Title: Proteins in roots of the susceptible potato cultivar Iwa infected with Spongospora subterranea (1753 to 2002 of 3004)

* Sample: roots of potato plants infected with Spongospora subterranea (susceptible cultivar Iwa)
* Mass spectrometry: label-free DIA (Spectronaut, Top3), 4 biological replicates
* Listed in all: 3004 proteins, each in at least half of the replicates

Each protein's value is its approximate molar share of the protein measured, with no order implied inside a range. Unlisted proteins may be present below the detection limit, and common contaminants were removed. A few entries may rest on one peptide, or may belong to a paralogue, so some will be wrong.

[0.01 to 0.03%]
* Uncharacterized protein (A0A0H5QFW6) from Spongospora subterranea
* Uncharacterized protein (A0A0H5QLH5) from Spongospora subterranea
* Tubulin/FtsZ 2-layer sandwich domain-containing protein (A0A0H5R455) from Spongospora subterranea
* Small ribosomal subunit protein uS7 domain-containing protein (A0A0H5R4N8) from Spongospora subterranea
* Proteasome subunit alpha type (A0A0H5R5B4) from Spongospora subterranea
* Ferritin (A0A0H5R5U0) from Spongospora subterranea
* Heat shock protein 70 (A0A0H5RCX2) from Spongospora subterranea
* Caffeoyl-CoA O-methyltransferase (CCOAOMT) [Q8H9B6]
* Cystathionine gamma-synthase isoform 2 (CgS2) [Q9MT29]
* Cytochrome c1-2, heme protein, mitochondrial (CYCL) [P29610]
* Divinyl ether synthase CYP74D2 (DES) [Q9AVQ1]
* Formate dehydrogenase, mitochondrial (FDH1) [Q07511]
* Allene oxide synthase 2 (LOC102577479) [M0ZKX2]
* 101 kDa heat shock protein (LOC102577597) [M1CAJ2]
* Cinnamoyl-CoA reductase (LOC102577831) [M1AMB5]
* L-allo-threonine aldolase (LOC102577840) [Q2XPX1]
* Ran GTPase binding protein (LOC102578177) [M1AYC9]
* Eukaryotic translation initiation factor 3 subunit M (LOC102578354) [M0ZLQ0]
* ATP-dependent transporter (LOC102578605) [M1C3X2]
* Prolyl-tRNA synthetase (LOC102578711) [M1B3Z4]
* CYP72A58 (LOC102579312) [M1AA93]
* Rhamnose synthase (LOC102579690) [M1BWT8]
* Ferredoxin (LOC102579702) [M1C7T2]
* Eukaryotic initiation factor 4A-3 (LOC102579743) [M1ACK8]
* Homogentisate 1,2-dioxygenase (LOC102579798) [M1B8K1]
* Desacetoxyvindoline 4-hydroxylase (LOC102579886) [M1CVX7]
* Poly(RC)-binding protein (LOC102580072) [M1BJ21]
* Protein translocase (LOC102580146) [M1ATB8]
* Glutaredoxin S12 (LOC102580199) [M1BS39]
* Imidazoleglycerol-phosphate dehydratase (LOC102580346) [M1CY95]
* Gibberellin receptor GID1 (LOC102580493) [M1CFH5]
* Abscisic acid receptor PYR1 (LOC102580567) [M0ZPT0]
* Cysteinyl-tRNA synthetase (LOC102581041) [M1B5S3]
* Protein disulfide-isomerase (LOC102581673) [M0ZJ17]
* Alcohol dehydrogenase ADH (LOC102581826) [M1CVI0]
* Leukotriene A-4 hydrolase (LOC102582016) [M1CTX3]
* Glycosyltransferase (LOC102582182) [M1CFS3]
* 5-oxoprolinase (LOC102582244) [M1AH87]
* FSH1 domain-containing protein (LOC102582655) [M1BC03]
* Cleavage and polyadenylation specificity factor subunit 3-I (LOC102582676) [M0ZJ54]
* Major latex (LOC102582960) [M1AFT2]
* Coatomer subunit gamma (LOC102583052) [M0ZJ77]
* Alpha-DOX2 (LOC102583448) [M0ZIB4]
* Osmotin (LOC102583784) [M0ZTM7]
* H1 histone (LOC102583906) [M0ZW28]
* F-box family protein (LOC102584090) [M1AQ37]
* 4-coumarate--CoA ligase (LOC102584603) [M1CTP3]
* Metallo-beta-lactamase family protein (LOC102584695) [M0ZR92]
* 3-hydroxy-3-methylglutaryl coenzyme A synthase (LOC102584775) [M1AXP7]
* 1-aminocyclopropane-1-carboxylate oxidase (LOC102584835) [M1BE22]
* Coatomer subunit beta (LOC102585088) [M1CQJ9]
* Protein-synthesizing GTPase (LOC102585342) [M1AST3]
* Adenylosuccinate lyase (LOC102585452) [M1CMF9]
* Endo-1,3(4)-beta-glucanase (LOC102585521) [M1DK21]
* Remorin 2 (LOC102585991) [M0ZGS2]
* Probable 6-phosphogluconolactonase (LOC102586717) [M1BL46]
* Beta-glucosidase (LOC102587220) [M1CXV4]
* Plekhh protein (LOC102587502) [M1CZA5]
* Phosphoethanolamine N-methyltransferase (LOC102587578) [M1CT51]
* Dirigent protein (LOC102587761) [M0ZMW6]
* CPN60A (LOC102587813) [M1AVG8]
* Epoxide hydrolase 2 (LOC102587843) [M1BIS6]
* D-3-phosphoglycerate dehydrogenase (LOC102588117) [M1BJG9]
* Aldehyde oxidase (LOC102588119) [M1AGS1]
* Peptide-methionine (R)-S-oxide reductase (LOC102588208) [M1CJM1]
* 3-ketoacyl-CoA reductase 1 (LOC102588615) [M1AYB0]
* Protein RCC2 (LOC102588641) [M0ZWG2]
* Glutathione S-transferase T3 (LOC102589684) [M0ZNK8]
* 10-hydroxygeraniol oxidoreductase (LOC102589753) [M1BA03]
* AGO4-1 (LOC102589875) [M1CKG8]
* Alkaline/neutral invertase (LOC102589904) [M1CGS8]
* Methylcrotonoyl-CoA carboxylase beta chain, mitochondrial (LOC102589983) [M1CFV3]
* Replication factor A (LOC102590057) [M1B2V0]
* Paramyosin (LOC102590069) [M0ZZH7]
* Aldose 1-epimerase (LOC102590141) [M0ZLG2]
* Golgi to ER traffic protein 4 homolog (LOC102590172) [M1ACL9]
* Early-responsive to dehydration 4 (LOC102590290) [M0ZQJ1]
* Inosine-uridine preferring nucleoside hydrolase (LOC102590399) [M1D4Z1]
* Beta-ketoacyl-[acyl-carrier-protein] synthase I (LOC102590505) [M1AF40]
* NADH-u_ox-rdase domain-containing protein (LOC102591325) [M1C0F2]
* Tyramine N-feruloyltransferase 10/30 (LOC102591379) [M1CHL1]
* Cell attachment protein in somatic embryogenesis (LOC102591515) [M1ANB0]
* Zuotin (LOC102591551) [M0ZUP2]
* EMB2734 (LOC102592059) [M1BAR8]
* Enoyl-CoA hydratase, mitochondrial (LOC102592236) [M1AD94]
* Enoyl-CoA hydratase/isomerase family protein (LOC102592584) [M1BCB2]
* Peroxisomal enoyl-CoA hydratase/isomerase family protein (LOC102592794) [M0ZL28]
* Casein kinase (LOC102592835) [M1D666]
* Ubiquitinyl hydrolase 1 (LOC102593182) [M1CQH5]
* Hydrolase, hydrolyzing O-glycosyl compounds (LOC102593436) [M0ZYE1]
* Cucumisin (LOC102593529) [M1A6Q8]
* PMR5N domain-containing protein (LOC102593679) [M1BTR0]
* Sugar transporter ERD6-like 6 (LOC102593859) [M0ZWJ3]
* Patatin (LOC102593947) [M0ZJH6]
* Flavonoid glucoyltransferase UGT73E2 (LOC102593972) [M1BHJ9]
* Sucrose transport protein (LOC102594012) [M1AJ04]
* Non-specific serine/threonine protein kinase (LOC102594018) [M1BSD8]
* Sorting nexin 3 (LOC102594053) [M1AHC3]
* Inositol-1-monophosphatase (LOC102594242) [M1B0W9]
* Lipid binding protein (LOC102594513) [M1BYN1]
* Sinapyl alcohol dehydrogenase 2 (LOC102595339) [M1BBJ1]
* Bifunctional nitrilase/nitrile hydratase NIT4B (LOC102595618) [M1CHQ6]
* Membrane-associated 30 kDa protein, chloroplastic (LOC102595670) [M1BC31]
* Ribosomal protein L25 (LOC102596008) [M0ZJY8]
* Phenylalanine ammonia-lyase (LOC102596017) [M1BY03]
* Citrulline--aspartate ligase (LOC102596102) [M1CQX3]
* Glutaredoxin-dependent peroxiredoxin (LOC102596276) [M0ZSD5]
* Nucleosome-binding protein (LOC102597291) [M0ZT62]
* Mitochondrial saccharopine dehydrogenase (LOC102597345) [M0ZLM0]
* Galactokinase (LOC102597452) [M1BFJ3]
* FCP1 homology domain-containing protein (LOC102597482) [M0ZS68]
* Glucose-6-phosphate 1-dehydrogenase (LOC102597484) [M1AQJ3]
* Arginine N-methyltransferase family protein (LOC102597513) [M1C4F6]
* UDP-apiose/xylose synthase (LOC102597534) [M1AAM1]
* Zinc finger protein (LOC102597571) [M1D3H2]
* Methylenetetrahydrofolate reductase (LOC102598073) [M1BBU4]
* Pentatricopeptide repeat-containing protein, mitochondrial (LOC102598161) [M1AGZ2]
* Catalase (LOC102598238) [M1ALT0]
* Salicylic acid-binding protein 2 (LOC102598255) [M1ACL6]
* Zinc finger protein (LOC102598539) [M1AB02]
* Serine-threonine protein kinase, plant-type (LOC102598678) [M1CDD5]
* Phospholipase A1 (LOC102598689) [M1AN78]
* Kinesin light chain (LOC102598776) [M1AH61]
* Calcium-dependent phosphotriesterase superfamily protein (LOC102598953) [M1AI22]
* Hydrogen-transporting ATP synthase, rotational mechanism (LOC102598959) [Q3HVM3]
* Chorismate mutase (LOC102599197) [M0ZM24]
* Hsp90 co-chaperone AHA1 (LOC102599235) [M1ATE5]
* Peptidylprolyl isomerase (LOC102599272) [M1ABP7]
* 60s acidic ribosomal protein (LOC102599598) [M1ABN6]
* 26S proteasome subunit (LOC102599949) [M1CLG7]
* Glucose-6-phosphate 1-epimerase (LOC102600001) [M1AWS8]
* 14-3-3 protein (LOC102600258) [M1AD29]
* PEN1 (LOC102600579) [M1BX47]
* Mitochondrial import inner membrane translocase subunit Tim9 (LOC102600583) [M1BNQ0]
* Glucan endo-1,3-beta-D-glucosidase (LOC102600683) [M1BD42]
* Glutathione-S-transferase (LOC102600687) [M0ZQ24]
* Fumarylacetoacetase (LOC102600793) [M1C6A4]
* RNA helicase (LOC102600806) [M1AG92]
* Sodium/calcium exchanger family protein (LOC102600810) [M1AXB5]
* Leucine zipper-EF-hand-containing transmembrane protein 1 (LOC102600829) [M1BBV1]
* Multicopper oxidase (LOC102601037) [M1BD41]
* Glucosyltransferase (LOC102601174) [M1D8N5]
* Pyruvate dehydrogenase E1 component subunit alpha (LOC102601242) [M0ZT74]
* 3'(2'),5'-bisphosphate nucleotidase (LOC102601366) [M1C4X9]
* 2-isopropylmalate synthase (LOC102601609) [M1BCJ8]
* F1F0-ATPase inhibitor protein (LOC102601684) [M1CHU9]
* Receptor-like serine/threonine-protein kinase (LOC102601900) [M1A226]
* Signal recognition particle 14 kDa protein (LOC102601948) [M1BCD5]
* CXE carboxylesterase (LOC102601967) [M1AAY6]
* Cinnamyl alcohol dehydrogenase (LOC102602480) [M1CF76]
* Pulmonary surfactant-associated protein B (LOC102602502) [M1CIW1]
* Alpha-soluble NSF attachment protein (LOC102602621) [M1BIN2]
* 26S proteasome regulatory particle non-ATPase subunit 12 (LOC102603250) [M1AWK7]
* (S)-2-hydroxy-acid oxidase (LOC102603281) [M1CN80]
* Serine-threonine protein kinase, plant-type (LOC102603334) [M0ZVL8]
* 4-coumarate--CoA ligase (LOC102603429) [M1BGS9]
* SBT1 protein (LOC102604251) [M1BXV3]
* FAD-linked oxidoreductase 1 (LOC102604287) [M1C187]
* Chitinase 1 (LOC102604364) [M1B9B9]
* Ras GTPase; Sigma-54 factor, interaction region (LOC102604566) [M1BIF3]
* Alcohol dehydrogenase (LOC102604604) [M1D249]
* Uncharacterized protein (LOC102604753) [M1A642]
* Iaa-amino acid hydrolase 4 (LOC102605112) [M1D159]
* Valacyclovir hydrolase (LOC102605232) [M1CQ55]
* Histone deacetylase (LOC102605249) [M1A5F0]
* Glyceraldehyde-3-phosphate dehydrogenase (LOC102605252) [M1AM94]
* Uncharacterized protein (LOC102605321) [M1D5E3]
* Nucleolar GTP-binding protein 1 (LOC102605631) [M1CJP9]
* ATP-dependent Clp protease proteolytic subunit (LOC102605723) [M1D1J1]
* Protein P21 (LOC102605799) [M0ZLD4]
* Pyruvate dehydrogenase E1 component subunit alpha (LOC102606109) [M1B234]
* Exosome complex exonuclease rrp42 (LOC102606240) [M1AXN1]
* Cytochrome c oxidase family protein (LOC102606298) [M1CSG7]
* Reticulon-like protein (LOC102606390) [M1AWU2]
* EF hand family protein (LOC102606439) [M1CX89]
* HAT-like transposase (LOC107060182) [M0ZT60]
* CXE carboxylesterase (LOC107060381) [M1CFH2]
* Probable linoleate 9S-lipoxygenase 4 (LOX1.4) [Q43190]
* Synaptotagmin (M0ZG39)
* Phenazine biosynthesis protein (M0ZK76)
* Ribosome biogenesis protein WDR12 homolog (M0ZM54)
* Plant ubiquilin (M0ZMN8)
* Ccaat-binding transcription factor subunit A (M0ZNB5)
* P58IPK (M0ZND6)
* WD-repeat protein (M0ZR98)
* Developmental protein (M0ZRT5)
* Nodulation receptor kinase (M0ZRU5)
* Phospholipase D (M0ZVV5)
* AT-hook motif nuclear-localized protein (M0ZXB9)
* Serine/threonine-protein kinase PBS1 (M0ZZZ3)
* Allyl alcohol dehydrogenase (M1A0U6)
* Pectin acetylesterase (M1A385)
* Anamorsin homolog (M1A4M7)
* Phosphoinositide phospholipase C (M1A8D1)
* Subtilisin-like protease preproenzyme (M1ADP0)
* Chlorophyll a-b binding protein, chloroplastic (M1AF17)
* Basic 7S globulin 2 small subunit (M1AHY4)
* DUF3456 domain-containing protein (M1ALU0)
* Tetratricopeptide repeat-containing protein (M1AMG4)
* UDP-glucuronate decarboxylase 3 (M1AT25)
* Branched-chain-amino-acid aminotransferase (M1ATS3)
* ATP binding protein (M1AY53)
* T-complex protein 1 subunit beta (M1AYP7)
* Glutaminyl-tRNA synthetase (M1B5V7)
* High mobility group protein (M1B5Y3)
* Syntaxin (M1B6Q3)
* Serine/threonine-protein phosphatase (M1BCB8)
* Glycosyl hydrolases family 17 protein (M1BM07)
* Chaperonin containing t-complex protein 1, beta subunit, tcpb (M1BQG8)
* 26S protease regulatory subunit 6B homolog (M1BUA0)
* Protein-serine/threonine phosphatase (M1BVC1)
* Plasma membrane intrinsic protein (M1BVL0)
* Subtilase family protein (M1BWM3)
* Adenosine kinase (M1BY04)
* Calcineurin B (M1C0W2)
* Proliferating-cell nucleolar antigen p120 (M1C189)
* Tetratricopeptide repeat protein 38 (M1C2D7)
* Plastid Tic40 (M1C4U3)
* Quinonprotein alcohol dehydrogenase (M1C559)
* IBR3 (IBA-RESPONSE 3) (M1C5G9)
* Villin-2 (M1C6M8)
* 6-phosphogluconate dehydrogenase NAD-binding domain-containing protein (M1CAQ3)
* Acyl-CoA binding protein (M1CAR8)
* Methylketone synthase Ib (M1CFZ2)
* RabGAP/TBC domain-containing protein (M1CI37)
* Plasma membrane intrinsic protein PIP2 (M1CJE1)
* Multiple inositol polyphosphate phosphatase 1 (M1CL15)
* 4-methyl-5-beta-hydroxyethylthiazole kinase (M1CLJ3)
* Glycine-rich RNA-binding protein (M1CPX1)
* Mevalonate kinase (M1CSA6)
* Chaperone protein dnaJ (M1CV08)
* Acid phosphatase (M1CVV3)
* Uncharacterized protein (M1CW28)
* Vesicle-fusing ATPase (M1CWU5)
* NAD(P)H dehydrogenase (quinone) (M1CZA3)
* Nicotinate-nucleotide pyrophosphorylase [carboxylating] (M1CZX4)
* Nectarin 5 (M1D3J3)
* Phenylalanine ammonia-lyase (M1D3N2)
* Protein DEK (M1D4B9)
* CXE carboxylesterase (M1D4T7)
* Serine/arginine-rich protein (M1D542)
* Protein RETICULATA-RELATED 4, chloroplastic (M1D5V8)
* Plastidic ATP/ADP-transporter (O24381)
* Glucose-1-phosphate adenylyltransferase small subunit, chloroplastic/amyloplastic (P23509)
* ATP synthase small subunit 6, mitochondrial (P80497)
* Phosphoglucomutase, chloroplastic (PGMP) [Q9M4G5]
* NADH dehydrogenase [ubiquinone] iron-sulfur protein 7, mitochondrial (Q43844)
* Thiamine thiazole synthase, chloroplastic (THI1) [M1BNZ3]
* UDP-apiose/xylose synthase (UAXs) [Q2I2N3]
* Single-stranded DNA-binding protein WHY1, chloroplastic (WHY1) [Q9LL85]